== Plasmodium falciparum ER membrane protein complex subunit 2 (PF3D7_1410000) ==

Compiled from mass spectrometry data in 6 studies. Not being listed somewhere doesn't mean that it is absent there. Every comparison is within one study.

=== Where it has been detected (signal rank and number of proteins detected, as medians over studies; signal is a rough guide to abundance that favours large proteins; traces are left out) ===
* gametocytes  #520 of 4300 (1 study)
* cultured cells  #570 of 3800 (2 studies, 420 to 730)
* stage V gametocytes  #610 of 2300 (1 study)
* asexual blood stage (Plasmodium falciparum with Homo sapiens)  #1100 of 5900 (1 study)
* cultured cells (Plasmodium falciparum with Homo sapiens)  #1200 of 2600 (1 study)

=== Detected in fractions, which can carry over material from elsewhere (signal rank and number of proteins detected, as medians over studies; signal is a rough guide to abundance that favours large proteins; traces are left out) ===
* gametocytes, 35-45% sucrose fraction  #320 of 1700 (1 study)
* gametocytes, 45-60% sucrose fraction  #410 of 1700 (1 study)